**gcdH (Glutaryl-CoA dehydrogenase) in Pseudomonas aeruginosa [Q9I671]**

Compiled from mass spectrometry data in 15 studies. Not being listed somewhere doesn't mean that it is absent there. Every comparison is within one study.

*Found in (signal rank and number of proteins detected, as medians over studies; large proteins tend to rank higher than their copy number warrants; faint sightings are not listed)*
cultured cells	#280 of 2800 (12 studies, middle half 210 to 550)
cultured cells (Pseudomonas aeruginosa with Pseudomonas phage phiKZ)	#400 of 3000 (2 studies, 380 to 420)
cultured cells (Pseudomonas aeruginosa with Pseudomonas phage WCHPA-P1)	#530 of 3400 (1 study)
pellicle biofilm	#420 of 1800 (1 study)

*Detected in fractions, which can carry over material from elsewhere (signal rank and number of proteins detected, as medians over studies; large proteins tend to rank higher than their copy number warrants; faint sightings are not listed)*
cultured cells, soluble fraction	#580 of 2200 (1 study)

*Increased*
oxaborole-resistant mutant 10 vs wild type [Pseudomonas aeruginosa cultured in LB medium to early stationary phase]: 1.5-fold (n=4)
oxaborole-resistant mutant 11 vs wild type [Pseudomonas aeruginosa cultured in LB medium to early stationary phase]: 1.5-fold (n=4)

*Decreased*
nutrient-replete growth vs 48 h nitrogen starvation [Pseudomonas aeruginosa UCBPP-PA14 cells in MOPS minimal medium]: 3.9-fold (n=4)